AP-1 complex subunit gamma (NCU04121), Neurospora crassa

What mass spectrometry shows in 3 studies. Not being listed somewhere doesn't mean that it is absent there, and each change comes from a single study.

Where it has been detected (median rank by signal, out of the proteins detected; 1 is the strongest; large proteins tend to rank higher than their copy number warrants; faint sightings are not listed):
- mycelium; rank 600 of 3600 (1 study)
- conidia; rank 860 of 3600 (1 study)
- cultured cells; rank 1100 of 3200 (2 studies, 760 to 1500)